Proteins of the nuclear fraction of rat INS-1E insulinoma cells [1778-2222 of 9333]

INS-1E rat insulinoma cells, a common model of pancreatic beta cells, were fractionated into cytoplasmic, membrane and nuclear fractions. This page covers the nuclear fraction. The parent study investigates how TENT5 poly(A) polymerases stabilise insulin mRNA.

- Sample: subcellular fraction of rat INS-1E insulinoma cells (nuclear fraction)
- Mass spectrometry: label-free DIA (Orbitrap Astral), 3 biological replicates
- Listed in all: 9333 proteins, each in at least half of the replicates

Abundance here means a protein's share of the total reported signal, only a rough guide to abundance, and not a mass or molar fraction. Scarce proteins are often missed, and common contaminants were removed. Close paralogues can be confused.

Lgals3bp (Galectin-3-binding protein): 55 ppm; Dusp11 (RNA/RNP complex-1-interacting phosphatase): 55 ppm; Nefm (Neurofilament medium polypeptide): 55 ppm; Atp5f1e (ATP synthase F(1) complex subunit epsilon, mitochondrial): 55 ppm; Map7d1 (MAP7 domain-containing protein 1): 55 ppm; Phf20l1 (PHD finger protein 20-like protein 1): 55 ppm; Sap30bp (SAP30 binding protein): 55 ppm; Exosc2 (Exosome complex component RRP4): 55 ppm.
Ago2 (Protein argonaute-2): 55 ppm; Brd2 (Bromodomain-containing protein 2): 55 ppm; Sin3b (SIN3 transcription regulator family member B): 55 ppm; St3gal1 (CMP-N-acetylneuraminate-beta-galactosamide-alpha-2,3-sialyltransferase 1): 55 ppm; Mtcl1 (Microtubule crosslinking factor 1): 55 ppm; Erlec1 (Endoplasmic reticulum lectin): 55 ppm; Mgat4b (Alpha-1,3-mannosyl-glycoprotein 4-beta-N-acetylglucosaminyltransferase B): 55 ppm; Mrpl4 (Large ribosomal subunit protein uL4m): 55 ppm.
Gar1 (H/ACA ribonucleoprotein complex subunit 1): 55 ppm; C1qtnf1 (Complement C1q tumor necrosis factor-related protein 1): 55 ppm; Rragc (Ras-related GTP-binding protein): 55 ppm; Ogt (UDP-N-acetylglucosamine--peptide N-acetylglucosaminyltransferase 110 kDa subunit): 54 ppm; Cd2bp2 (CD2 antigen cytoplasmic tail-binding protein 2): 54 ppm; Btf3 (Transcription factor BTF3): 54 ppm; Ppm1l (Protein phosphatase, Mg2+/Mn2+ dependent, 1L): 54 ppm; Zfp948 (Zinc finger protein 948): 54 ppm.
Cpeb4 (Cytoplasmic polyadenylation element binding protein 4): 54 ppm; Bub3 (BUB3 mitotic checkpoint protein): 54 ppm; Usp54 (Ubiquitin carboxyl-terminal hydrolase 54): 54 ppm; Alkbh7 (Alpha-ketoglutarate-dependent dioxygenase alkB homolog 7, mitochondrial): 54 ppm; Rab9b (small monomeric GTPase): 54 ppm; Pop5 (Ribonuclease P/MRP protein subunit POP5): 54 ppm; Nfyc (Nuclear transcription factor Y subunit gamma): 54 ppm; Idh3a (Isocitrate dehydrogenase): 54 ppm.
Angptl8 (Angiopoietin-like 8): 54 ppm; Nop14 (NOP14 nucleolar protein): 54 ppm; Tecr (Very-long-chain enoyl-CoA reductase): 54 ppm; Scg2 (Secretogranin-2): 54 ppm; Papolg (polynucleotide adenylyltransferase): 53 ppm; Apc (APC regulator of WNT signaling pathway): 53 ppm; Scmh1 (SAM domain-containing protein): 53 ppm; Ppp2r5e (Serine/threonine-protein phosphatase 2A 56 kDa regulatory subunit): 53 ppm.
Apool (MICOS complex subunit): 53 ppm; Anxa6 (Annexin): 53 ppm; Eif5a (Eukaryotic translation initiation factor 5A-1): 53 ppm; Dnajc3 (DnaJ homolog subfamily C member 3): 53 ppm; Glg1 (Golgi apparatus protein 1): 53 ppm; Necap1 (Adaptin ear-binding coat-associated protein 1): 53 ppm; Ero1a (ERO1-like protein alpha): 53 ppm; Clmn (Calmin): 53 ppm.
Orc1 (Origin recognition complex subunit 1): 53 ppm; Zfp609 (Zinc finger protein 609): 53 ppm; Timm21 (Mitochondrial import inner membrane translocase subunit Tim21): 53 ppm; Nsmce2 (E3 SUMO-protein ligase NSE2): 52 ppm; Arid2 (AT-rich interactive domain-containing protein 2): 52 ppm; Cd59b (CD59 glycoprotein): 52 ppm; Smndc1 (Survival of motor neuron-related-splicing factor 30): 52 ppm; Csde1 (Cold shock domain-containing protein E1): 52 ppm.
C1galt1c1 (C1GALT1-specific chaperone 1): 52 ppm; Mrs2 (Magnesium transporter MRS2 homolog, mitochondrial): 52 ppm; Imp4 (U3 small nucleolar ribonucleoprotein protein IMP4): 52 ppm; Rasa2 (RAS p21 protein activator 2): 52 ppm; Ptk7 (Inactive tyrosine-protein kinase 7): 52 ppm; Elob (Elongin-B): 52 ppm; Tpp1 (Tripeptidyl-peptidase 1): 52 ppm; Taf5 (Transcription initiation factor TFIID subunit 5): 52 ppm.
Tmem126a (Transmembrane protein 126A): 52 ppm; Stip1 (Stress-induced-phosphoprotein 1): 52 ppm; Mterf3 (Transcription termination factor 3, mitochondrial): 52 ppm; Rims2 (Regulating synaptic membrane exocytosis 2): 52 ppm; Zfp280c (Zinc finger protein 280C): 51 ppm; Rbm28 (RNA binding motif protein 28): 51 ppm; Pfn1 (Profilin-1): 51 ppm; Cnot9 (CCR4-NOT transcription complex subunit 9): 51 ppm.
Mrpl9 (Large ribosomal subunit protein bL9m): 51 ppm; Aldh7a1 (Alpha-aminoadipic semialdehyde dehydrogenase): 51 ppm; Vcl (Vinculin): 51 ppm; Suclg1 (Succinate--CoA ligase [ADP/GDP-forming] subunit alpha, mitochondrial): 51 ppm; Sdha (Succinate dehydrogenase [ubiquinone] flavoprotein subunit, mitochondrial): 51 ppm; Tbl1x (TBL1X/Y related 1): 51 ppm; Lsr (Lipolysis-stimulated lipoprotein receptor): 51 ppm; Zcchc7 (Zinc finger CCHC domain-containing protein 7): 51 ppm.
Bdh1 (D-beta-hydroxybutyrate dehydrogenase, mitochondrial): 51 ppm; Slc4a4 (Electrogenic sodium bicarbonate cotransporter 1): 50 ppm; Cenpv (Centromere protein V): 50 ppm; Vangl2 (Vang-like protein 2): 50 ppm; Fam76b (Protein FAM76B): 50 ppm; Arhgap33 (Rho GTPase-activating protein 33): 50 ppm; Tmx3 (Protein disulfide-isomerase TMX3): 50 ppm; Ehmt2 (Euchromatic histone lysine methyltransferase 2): 50 ppm.
M6pr (Cation-dependent mannose-6-phosphate receptor): 50 ppm; Rbm34 (RNA-binding protein 34): 50 ppm; Cpd (Carboxypeptidase D): 50 ppm; Dhx33 (ATP-dependent RNA helicase DHX33): 50 ppm; Sh3bgrl2 (SH3 domain-binding glutamic acid-rich-like protein): 50 ppm; Gramd2b (GRAM domain-containing protein 2B): 50 ppm; Matn2 (Matrilin 2): 50 ppm; Exosc7 (Ribosomal RNA-processing protein 42): 50 ppm.
Fam151a (Protein FAM151A): 50 ppm; Khdrbs3 (KH RNA binding domain containing, signal transduction associated 3): 50 ppm; Tmx2 (Thioredoxin-related transmembrane protein 2): 50 ppm; Ythdf2 (YTH domain-containing family protein): 50 ppm; Srpk2 (non-specific serine/threonine protein kinase): 50 ppm; Bmp1 (Metalloendopeptidase): 50 ppm; Fh (Fumarate hydratase, mitochondrial): 49 ppm; Pmpcb (Mitochondrial-processing peptidase subunit beta): 49 ppm.
Blm (DNA 3'-5' helicase): 49 ppm; Srp68 (Signal recognition particle subunit SRP68): 49 ppm; Bclaf3 (BCLAF1 and THRAP3 family member 3): 49 ppm; Mrto4 (Ribosome assembly factor mrt4): 49 ppm; Kat6a (Histone acetyltransferase KAT6A): 49 ppm; Dctn3 (Dynactin 3-like 1): 49 ppm; Dgcr8 (Microprocessor complex subunit DGCR8): 49 ppm; Alcam (CD166 antigen): 49 ppm.
Actr10 (Actin related protein 10): 49 ppm; Zc3h14 (Zinc finger CCCH domain-containing protein 14): 49 ppm; Epn2 (Epsin 2): 49 ppm; Pcdha6 (Cadherin-related neuronal receptor 6): 49 ppm; Eif4g2 (Eukaryotic translation initiation factor 4 gamma 2): 49 ppm; Pakap (Paralemmin A kinase anchor protein): 49 ppm; Zranb2 (Zinc finger Ran-binding domain-containing protein 2): 49 ppm; Dag1 (Dystroglycan 1): 49 ppm.
Dnajc9 (DnaJ heat shock protein family (Hsp40) member C9): 49 ppm; Snx27 (Sorting nexin-27): 49 ppm; Pc (Pyruvate carboxylase, mitochondrial): 49 ppm; LOC134485936 (Zinc finger CCCH domain-containing protein 11A): 49 ppm; Set (Protein SET): 49 ppm; Nifk (MKI67 FHA domain-interacting nucleolar phosphoprotein): 49 ppm; Zfp346 (Zinc finger protein 346): 49 ppm; Nf2 (Merlin): 49 ppm.
Mink1 (non-specific serine/threonine protein kinase): 49 ppm; Cdk18 (Cyclin-dependent kinase 18): 49 ppm; Letm1 (Mitochondrial proton/calcium exchanger protein): 49 ppm; Tmem160 (Transmembrane protein 160): 49 ppm; Acaa2 (Acetyl-CoA acyltransferase 2): 49 ppm; Rab5a (small monomeric GTPase): 48 ppm; Ints15 (Integrator complex subunit 15): 48 ppm; Rab24 (RAB24, member RAS oncogene family): 48 ppm.
Stx5 (Syntaxin-5): 48 ppm; Map4k4 (non-specific serine/threonine protein kinase): 48 ppm; Hid1 (HID1 domain containing): 48 ppm; B4galt4 (Beta-1,4-galactosyltransferase 4): 48 ppm; Ing4 (Inhibitor of growth protein): 48 ppm; Mrpl48 (Mitochondrial ribosomal protein L48): 48 ppm; Pole2 (DNA polymerase epsilon subunit): 48 ppm; Kras (GTPase KRas): 48 ppm.
Usf2 (Upstream stimulatory factor 2): 48 ppm; A0ABK0LXE8 (Ig-like domain-containing protein): 48 ppm; Prc1 (Protein regulator of cytokinesis 1): 48 ppm; Glb1 (Beta-galactosidase): 48 ppm; Snw1 (SNW domain-containing protein 1): 48 ppm; Cnnm2 (Metal transporter CNNM2): 48 ppm; LOC134478825 (Zinc finger protein 780B): 48 ppm; Nelfb (Negative elongation factor complex member B): 48 ppm.
Htatsf1 (17S U2 SnRNP complex component HTATSF1): 48 ppm; Golga7 (Golgin subfamily A member 7): 48 ppm; Med23 (Mediator of RNA polymerase II transcription subunit 23): 48 ppm; Tom1l2 (Target of myb1 like 2 membrane trafficking protein): 48 ppm; Eny2 (Transcription and mRNA export factor ENY2): 48 ppm; Tnks (Poly [ADP-ribose] polymerase): 48 ppm; Nfasc (Neurofascin): 48 ppm; Prdx3 (Thioredoxin-dependent peroxide reductase, mitochondrial): 48 ppm.
Zfp37 (Zinc finger protein 37): 47 ppm; Sf3b5 (Splicing factor 3B subunit 5): 47 ppm; Aak1 (AP2-associated protein kinase 1): 47 ppm; Gnai1 (Guanine nucleotide-binding protein G(i) subunit alpha-1): 47 ppm; Zmym2 (Zinc finger MYM-type containing 2): 47 ppm; Cwc15 (Spliceosome-associated protein CWC15 homolog): 47 ppm; Rcl1 (RNA 3'-terminal phosphate cyclase-like protein): 47 ppm; Dld (Dihydrolipoyl dehydrogenase, mitochondrial): 47 ppm.
Brd7 (Bromodomain containing 7): 47 ppm; Sncb (Beta-synuclein): 47 ppm; Cep152 (Centrosomal protein 152): 47 ppm; Srcin1 (SRC kinase signaling inhibitor 1): 47 ppm; Wdr89 (WD repeat-containing protein 89): 47 ppm; Ppfia3 (PTPRF interacting protein alpha 3): 47 ppm; Rab21 (Ras-related protein Rab-21): 47 ppm; Thoc2 (THO complex subunit 2): 47 ppm.
Csnk1g1 (non-specific serine/threonine protein kinase): 47 ppm; Eif4e2 (Cholinergic receptor nicotinic gamma subunit): 47 ppm; Nlrx1 (NLR family member X1): 47 ppm; Usp11 (ubiquitinyl hydrolase 1): 46 ppm; Zfp592 (Zinc finger protein 592): 46 ppm; Baz2a (Bromodomain adjacent to zinc finger domain protein 2B): 46 ppm; Hsd17b12 (Very-long-chain 3-oxoacyl-CoA reductase): 46 ppm; Ctsf (Cathepsin F): 46 ppm.
Ddx19a (RNA helicase): 46 ppm; Slc35g2 (Solute carrier family 35 member G2): 46 ppm; Entpd3 (Nucleoside triphosphate diphosphohydrolase 3): 46 ppm; Zfp455 (Zinc finger protein 455): 46 ppm; Irf2bp1 (Interferon regulatory factor 2 binding protein 1): 46 ppm; Asb7 (Ankyrin repeat and SOCS box-containing 7): 46 ppm; Timm22 (Mitochondrial import inner membrane translocase subunit Tim22): 46 ppm; Drosha (Ribonuclease 3): 46 ppm.
Rfx6 (DNA-binding protein RFX6): 46 ppm; Tmem214 (Transmembrane protein 214): 46 ppm; Rad50 (DNA repair protein RAD50): 46 ppm; Lnpep (Leucyl-cystinyl aminopeptidase): 46 ppm; Abcc3 (ATP-binding cassette sub-family C member 3): 46 ppm; Pcdha11 (Cadherin-related neuronal receptor 11): 46 ppm; Prdx5 (Peroxiredoxin-5, mitochondrial): 46 ppm; Spryd7 (SPRY domain-containing protein 7): 46 ppm.
Mios (Meiosis regulator for oocyte development): 46 ppm; Armc1 (Armadillo repeat-containing protein 1): 46 ppm; Pkp2 (Plakophilin-2): 46 ppm; Morc3 (MORC family CW-type zinc finger 3): 46 ppm; Arf4 (ADP-ribosylation factor 4): 46 ppm; Ogfod3 (2-oxoglutarate and iron-dependent oxygenase domain-containing protein 3): 46 ppm; Ints12 (Integrator complex subunit 12): 46 ppm; Rcn2 (Reticulocalbin-2): 45 ppm.
Gulp1 (PTB domain-containing engulfment adapter protein 1): 45 ppm; Arhgap17 (Rho GTPase-activating protein 17): 45 ppm; Rap1gap2 (RAP1 GTPase activating protein 2): 45 ppm; Hcfc2 (Host cell factor 2): 45 ppm; Ly6h (DNA topoisomerase I mitochondrial): 45 ppm; Wiz (WIZ zinc finger): 45 ppm; Hexa (Beta-hexosaminidase subunit alpha): 45 ppm; Snrnp35 (U11/U12 small nuclear ribonucleoprotein 35 kDa protein): 45 ppm.
Ptprz1 (Receptor-type tyrosine-protein phosphatase zeta): 45 ppm; Rpl37 (Large ribosomal subunit protein eL37): 45 ppm; Zfp292 (Zinc finger protein 292): 45 ppm; Tor1b (Torsin): 45 ppm; Shank2 (SH3 and multiple ankyrin repeat domains 2): 45 ppm; Twf1 (Twinfilin-1): 45 ppm; Eif4e (Eukaryotic translation initiation factor 4E): 45 ppm; Efr3a (EFR3 homolog A): 45 ppm.
Tmem63b (Transmembrane protein 63B): 45 ppm; Ndufaf1 (Complex I intermediate-associated protein 30, mitochondrial): 45 ppm; Armcx1 (Armadillo repeat-containing X-linked protein 1): 45 ppm; Hint2 (Histidine triad nucleotide binding protein 2): 45 ppm; Ncor1 (Nuclear receptor co-repressor 1): 45 ppm; Ndufb1 (NADH dehydrogenase [ubiquinone] 1 beta subcomplex subunit 1): 45 ppm; LOC108352348 (Glyceraldehyde-3-phosphate dehydrogenase): 45 ppm; Fanci (FA complementation group I): 45 ppm.
Stau1 (Double-stranded RNA-binding protein Staufen homolog 1): 45 ppm; Srp54 (Signal recognition particle subunit SRP54): 45 ppm; Napb (NSF attachment protein beta): 45 ppm; Tm9sf2 (Transmembrane 9 superfamily member 2): 44 ppm; Gls2 (Glutaminase liver isoform, mitochondrial): 44 ppm; Zfp593 (Zinc finger protein 593): 44 ppm; Tnik (non-specific serine/threonine protein kinase): 44 ppm; Tmx1 (Thioredoxin-related transmembrane protein 1): 44 ppm.
Kri1 (Protein KRI1 homolog): 44 ppm; Gprc5c (G-protein coupled receptor family C group 5 member C): 44 ppm; Mtdh (Protein LYRIC): 44 ppm; Bcl7c (BAF chromatin remodeling complex subunit BCL7C): 44 ppm; Rac3 (Rac family small GTPase 3): 44 ppm; Polr2c (DNA-directed RNA polymerase II subunit RPB3): 44 ppm; Foxa2 (Forkhead box A2): 44 ppm; Sqor (Sulfide:quinone oxidoreductase, mitochondrial): 44 ppm.
Cyb5r1 (NADH-cytochrome b5 reductase 1): 44 ppm; Src (Proto-oncogene tyrosine-protein kinase Src): 44 ppm; Dnajb6 (DnaJ homolog subfamily B member 6): 44 ppm; Bpnt2 (Golgi-resident adenosine 3',5'-bisphosphate 3'-phosphatase): 44 ppm; Acsl1 (Long-chain-fatty-acid--CoA ligase 1): 44 ppm; Igf2r (Insulin-like growth factor 2 receptor): 44 ppm; Ccdc137 (Coiled-coil domain containing 137): 44 ppm; Fads2 (Acyl-CoA 6-desaturase): 44 ppm.
Cep78 (Centrosomal protein of 78 kDa): 44 ppm; Slc25a16 (Solute carrier family 25 member 16): 44 ppm; Mga (MAX gene-associated protein): 44 ppm; Ccnq (Cyclin-Q): 44 ppm; Srrm3 (Serine/arginine repetitive matrix 3): 44 ppm; Plp2 (Proteolipid protein 2): 44 ppm; Ttc14 (Tetratricopeptide repeat domain 14): 44 ppm; Arfgap1 (ADP-ribosylation factor GTPase-activating protein 1): 44 ppm.
Cwc25 (CWC25 spliceosome-associated protein homolog): 44 ppm; Zfp207 (Zinc finger protein 207): 44 ppm; Lrp1 (Prolow-density lipoprotein receptor-related protein 1): 43 ppm; Pphln1 (Periphilin 1): 43 ppm; Taf6 (Transcription initiation factor TFIID subunit 6): 43 ppm; Pdzd11 (PDZ domain containing 11): 43 ppm; Vrk1 (non-specific serine/threonine protein kinase): 43 ppm; Tubgcp4 (Gamma-tubulin complex component): 43 ppm.
Ssbp2 (Single-stranded DNA binding protein 2): 43 ppm; Gprasp1 (G protein-coupled receptor associated sorting protein 1): 43 ppm; Ufm1 (Ubiquitin-fold modifier 1): 43 ppm; Hexb (Beta-hexosaminidase subunit beta): 43 ppm; Nkrf (NF-kappa-B-repressing factor): 43 ppm; Ndufaf4 (NADH dehydrogenase [ubiquinone] 1 alpha subcomplex assembly factor 4): 43 ppm; Edc3 (Enhancer of mRNA-decapping protein 3): 43 ppm; Ece1 (Endothelin-converting enzyme 1): 43 ppm.
Ppp4c (Serine/threonine-protein phosphatase): 43 ppm; Ogdhl (2-oxoglutarate dehydrogenase-like, mitochondrial): 43 ppm; Dnajc13 (DnaJ heat shock protein family (Hsp40) member C13): 43 ppm; Rgs7 (Regulator of G-protein signaling 7): 43 ppm; Dpm1 (Dolichol-phosphate mannosyltransferase subunit 1): 43 ppm; Itpr3 (Inositol 1,4,5-trisphosphate-gated calcium channel ITPR3): 43 ppm; Hycc1 (Hyccin PI4KA lipid kinase complex subunit 1): 43 ppm; Flna (Filamin A): 43 ppm.
Psmd14 (Proteasome (Prosome, macropain) 26S subunit, non-ATPase, 14): 43 ppm; Ccnk (Cyclin-K): 43 ppm; Acadvl (Very long-chain specific acyl-CoA dehydrogenase, mitochondrial): 43 ppm; Steep1 (STING ER exit protein): 43 ppm; Utp11 (U3 small nucleolar RNA-associated protein 11): 43 ppm; Dsg2 (Desmoglein 2): 43 ppm; Atp8b1 (Phospholipid-transporting ATPase IC): 43 ppm; Esf1 (ESF1 homolog): 42 ppm.
Fam234b (Protein FAM234B): 42 ppm; Arl6ip6 (ADP-ribosylation factor-like protein 6-interacting protein 6): 42 ppm; Hspa4 (Heat shock 70 kDa protein 4): 42 ppm; Mrps2 (Mitochondrial ribosomal protein S2): 42 ppm; Rbm22 (Pre-mRNA-splicing factor RBM22): 42 ppm; Lsg1 (Large subunit GTPase 1 homolog): 42 ppm; Utp6 (UTP6 small subunit processome component): 42 ppm; Ndufaf3 (NADH dehydrogenase [ubiquinone] 1 alpha subcomplex assembly factor 3): 42 ppm.
Ice1 (Interactor of little elongation complex ELL subunit 1): 42 ppm; Orc2 (Origin recognition complex subunit 2): 42 ppm; Zfp219 (Zinc finger protein 219): 42 ppm; Synj2bp (Synaptojanin-2-binding protein): 42 ppm; Mdh1 (Malate dehydrogenase, cytoplasmic): 42 ppm; Ppp2r5d (Serine/threonine-protein phosphatase 2A 56 kDa regulatory subunit): 42 ppm; Prr3 (Proline-rich protein 3): 42 ppm; Cdk5rap3 (CDK5 regulatory subunit associated protein 3): 42 ppm.
Trim46 (Tripartite motif-containing protein 46): 42 ppm; Igf2 (Insulin-like growth factor 2): 42 ppm; Slit1 (Slit homolog 1 protein): 42 ppm; Atf1 (Activating transcription factor 1): 41 ppm; Atp11b (Phospholipid-transporting ATPase): 41 ppm; Bysl (Bystin): 41 ppm; Nhlrc3 (NHL repeat containing 3): 41 ppm; Prkag1 (5'-AMP-activated protein kinase subunit gamma-1): 41 ppm.
Fto (Alpha-ketoglutarate-dependent dioxygenase FTO): 41 ppm; Mtbp (MDM2 binding protein): 41 ppm; Spire1 (Spire-type actin nucleation factor 1): 41 ppm; Ikzf4 (IKAROS family zinc finger 4): 41 ppm; Rap2b (Ras-related protein Rap-2b): 41 ppm; Mrpl47 (Large ribosomal subunit protein uL29m): 41 ppm; Eif4g3 (Eukaryotic translation initiation factor 4 gamma, 3): 41 ppm; Iffo2 (Intermediate filament family orphan 2): 41 ppm.
Sipa1 (Signal-induced proliferation-associated protein 1): 41 ppm; Rab37 (small monomeric GTPase): 41 ppm; Gmps (GMP synthase [glutamine-hydrolyzing]): 41 ppm; Jag2 (Delta-like protein): 41 ppm; P4ha2 (procollagen-proline 4-dioxygenase): 41 ppm; Slf2 (SMC5-SMC6 complex localization factor 2): 41 ppm; Neurl4 (Neuralized-like protein 4): 41 ppm; Chaf1a (Chromatin assembly factor 1 subunit A): 41 ppm.
Map1lc3b (Microtubule-associated protein 1 light chain 3 beta): 41 ppm; Tcn2 (Transcobalamin-2): 41 ppm; Tmt1a (Thiol methyltransferase 1A): 41 ppm; Dclk1 (Serine/threonine-protein kinase DCLK1): 41 ppm; Sez6l2 (Seizure 6-like protein 2): 41 ppm; Exosc6 (Exosome complex component MTR3): 41 ppm; Selenot (Thioredoxin reductase-like selenoprotein T): 41 ppm; Sptbn2 (Spectrin beta chain, non-erythrocytic 2): 41 ppm.
Toe1 (Target of EGR1 protein 1): 41 ppm; Gigyf2 (GRB10 interacting GYF protein 2): 40 ppm; Anp32b (Acidic leucine-rich nuclear phosphoprotein 32 family member B): 40 ppm; Lcorl (Ligand dependent nuclear receptor corepressor-like): 40 ppm; Lsm7 (U6 snRNA-associated Sm-like protein LSm7): 40 ppm; Dtna (Dystrobrevin): 40 ppm; N4bp2l2 (NEDD4-binding protein 2-like 2): 40 ppm; Zfp91 (E3 ubiquitin-protein ligase ZFP91): 40 ppm.
Eno1-ps20 (phosphopyruvate hydratase): 40 ppm; Ap1m2 (AP-1 complex subunit mu-2): 40 ppm; Cdc42bpb (Serine/threonine-protein kinase MRCK beta): 40 ppm; Gnl3l (G protein nucleolar 3 like): 40 ppm; Nelfcd (Negative elongation factor complex member C/D): 40 ppm; Cnot3 (CCR4-NOT transcription complex, subunit 3): 40 ppm; Grip1 (Glutamate receptor interacting protein 1): 40 ppm; Pgk1 (Phosphoglycerate kinase 1): 40 ppm.
Gse1 (Gse1 coiled-coil protein): 40 ppm; Etv6 (ETS variant transcription factor 6): 40 ppm; Dap3 (Small ribosomal subunit protein mS29): 40 ppm; Chaf1b (Chromatin assembly factor 1 subunit B): 40 ppm; Slc6a6 (Sodium- and chloride-dependent taurine transporter): 40 ppm; Brd1 (Bromodomain containing 1): 40 ppm; Pdk3 (Protein-serine/threonine kinase): 40 ppm; Gprin3 (GPRIN family member 3): 40 ppm.
Kdm3a (Lysine-specific demethylase): 40 ppm; Znf740 (Zinc finger protein 740): 40 ppm; Xxylt1 (Xyloside xylosyltransferase 1): 40 ppm; Llgl2 (LLGL scribble cell polarity complex component 2): 40 ppm; Zfp516 (Zinc finger protein 516): 40 ppm; Mrps17 (Mitochondrial ribosomal protein S17): 40 ppm; Heatr5b (HEAT repeat-containing protein 5B): 39 ppm; Alkbh5 (RNA demethylase ALKBH5): 39 ppm.
Tm7sf2 (Delta(14)-sterol reductase TM7SF2): 39 ppm; Psmd6 (26S proteasome non-ATPase regulatory subunit 6): 39 ppm; Gla (Alpha-galactosidase): 39 ppm; Trappc9 (Trafficking protein particle complex subunit 9): 39 ppm; Psmc5 (26S proteasome regulatory subunit 8): 39 ppm; Rdx (Radixin): 39 ppm; Jakmip1 (Janus kinase and microtubule-interacting protein 1): 39 ppm; Ndrg3 (Protein NDRG3-like): 39 ppm.
Arid4b (AT-rich interaction domain 4B): 39 ppm; Rpf2 (Ribosome production factor 2 homolog): 39 ppm; Rbmx2 (RNA-binding motif protein, X-linked 2): 39 ppm; Gmcl1 (Germ cell-less 1, spermatogenesis associated): 39 ppm; Dus3l (tRNA-dihydrouridine(47) synthase [NAD(P)(+)]-like): 39 ppm; Tmem186 (Transmembrane protein 186): 39 ppm; Cdca2 (Cell division cycle associated 2): 39 ppm; Cbfa2t2 (CBFA2/RUNX1 partner transcriptional co-repressor 2): 39 ppm.
Rsf1 (Remodeling and spacing factor 1): 39 ppm; Shank1 (SH3 and multiple ankyrin repeat domains protein 1): 39 ppm; Kit (Mast/stem cell growth factor receptor): 39 ppm; Rph3al (Rabphilin 3A-like (without C2 domains)): 39 ppm; Tsr1 (Pre-rRNA-processing protein TSR1 homolog): 39 ppm; Hepacam2 (HEPACAM family member 2): 39 ppm; Usp46 (Ubiquitin carboxyl-terminal hydrolase 46): 39 ppm; Trip12 (E3 ubiquitin-protein ligase): 39 ppm.
Ppp1r10 (Serine/threonine-protein phosphatase 1 regulatory subunit 10): 39 ppm; Acadl (Long-chain specific acyl-CoA dehydrogenase, mitochondrial): 39 ppm; ENSRNOG00000070921 (SEC24 homolog D, COPII coat complex component): 38 ppm; Rab27b (Ras-related protein Rab-27B): 38 ppm; Tmem30a (Cell cycle control protein): 38 ppm; Arl6ip5 (PRA1 family protein 3): 38 ppm; Spout1 (28S rRNA (uridine-N(3))-methyltransferase): 38 ppm; Ercc2 (DNA 5'-3' helicase): 38 ppm.
Csrp2 (Cysteine and glycine-rich protein 2): 38 ppm; Slc25a22 (Mitochondrial glutamate carrier 1): 38 ppm; Mecp2 (Methyl-CpG-binding protein 2): 38 ppm; Akap1 (A-kinase anchoring protein 1): 38 ppm; Uaca (Uveal autoantigen with coiled-coil domains and ankyrin repeats): 38 ppm; Brd9 (Bromodomain-containing protein 9): 38 ppm; Psmd7 (Proteasome 26S subunit, non-ATPase 7): 38 ppm; Lss (Lanosterol synthase): 38 ppm.
Atp13a1 (Endoplasmic reticulum transmembrane helix translocase): 38 ppm; Dyrk1a (Dual specificity tyrosine-phosphorylation-regulated kinase 1A): 38 ppm; Ccp110 (Centriolar coiled-coil protein 110): 38 ppm; Zdhhc13 (Palmitoyltransferase): 38 ppm; P3h1 (Prolyl 3-hydroxylase 1): 38 ppm; Srbd1 (S1 RNA-binding domain-containing protein 1): 38 ppm; Thoc5 (THO complex subunit 5): 37 ppm; Atl3 (Atlastin GTPase 3): 37 ppm.
Spock1 (Testican-1): 37 ppm; Zmpste24 (CAAX prenyl protease): 37 ppm; Tut7 (RNA uridylyltransferase): 37 ppm; Tmc4 (Voltage-gated chloride channel TMC4): 37 ppm; Reps1 (RALBP1 associated Eps domain containing 1): 37 ppm; Abcf1 (ATP-binding cassette sub-family F member 1): 37 ppm; Jmy (Junction mediating and regulatory protein, p53 cofactor): 37 ppm; Elapor1 (Endosome-lysosome associated apoptosis and autophagy regulator 1): 37 ppm.
Arfgap3 (ADP-ribosylation factor GTPase-activating protein 3): 37 ppm; Csmd2 (CUB and Sushi multiple domains 2): 37 ppm; Fgd4 (FYVE, RhoGEF and PH domain-containing protein 4): 37 ppm; Mrpl20 (Large ribosomal subunit protein bL20m): 37 ppm; Rbm27 (RNA binding motif protein 27): 37 ppm; Rab9a (Ras-related protein Rab-9A): 37 ppm; Rflna (Refilin A): 37 ppm; Yif1b (Protein YIF1): 37 ppm.
Zfp637 (Zinc finger protein 637): 37 ppm; Caap1 (Caspase activity and apoptosis inhibitor 1): 37 ppm; Kifc1 (Kinesin-like protein KIFC1): 37 ppm; Cenpo (Centromere protein O): 36 ppm; Bmp2k (BMP-2 inducible kinase): 36 ppm.